# Protein cornichon homolog 1 (At3g12180), Arabidopsis thaliana

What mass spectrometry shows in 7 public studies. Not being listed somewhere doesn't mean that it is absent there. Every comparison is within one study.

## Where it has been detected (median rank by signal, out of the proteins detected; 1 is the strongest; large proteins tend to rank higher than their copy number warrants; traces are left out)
• root; #1600 of 7600 (3 studies, 1100 to 4100)
• cultured cells; #2200 of 4700 (2 studies, 1400 to 3000)

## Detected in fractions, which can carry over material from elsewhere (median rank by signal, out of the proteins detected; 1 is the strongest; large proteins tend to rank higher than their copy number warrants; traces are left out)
• seed, monosomes; #1600 of 6300 (1 study)

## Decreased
• imbibed (48 h) vs after-ripened seeds, monosomal fraction, in seeds of Arabidopsis thaliana accession Cvi-0: 2× (n=3)
• Cvi-0 vs Col-0, imbibed seeds, polysomal fraction, in seeds of Arabidopsis thaliana accession Cvi-0 vs seeds of Arabidopsis thaliana accession Col-0: 3.5× (n=3)
• carbon starvation vs control with carbon, in Arabidopsis thaliana Col-0 plants: 1.6× (n=4)